Gallus gallus EXOSC3 – Ribosomal RNA-processing protein 40

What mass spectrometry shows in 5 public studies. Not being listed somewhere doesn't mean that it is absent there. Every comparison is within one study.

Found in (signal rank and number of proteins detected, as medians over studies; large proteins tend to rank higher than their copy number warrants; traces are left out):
* DT40 cells — #2100 of 5100 (2 studies, 2000 to 2200)
* chondrogenic micromass culture — #2500 of 5900 (1 study)
* midbrain — #3000 of 5800 (1 study)
* liver — #3400 of 5300 (1 study)

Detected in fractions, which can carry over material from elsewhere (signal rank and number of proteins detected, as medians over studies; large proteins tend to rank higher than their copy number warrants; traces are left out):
* DT40 cells, chromatin — #1400 of 5700 (1 study)

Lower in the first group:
* chondrogenic micromass cultures from chicken embryonic limb bud chondroprogenitor cells; day 15 vs day 1 of chondrogenic culture: 1.6× (n=3)
* chondrogenic micromass cultures from chicken embryonic limb bud chondroprogenitor cells; day 6 vs day 1 of chondrogenic culture: 2.1× (n=3)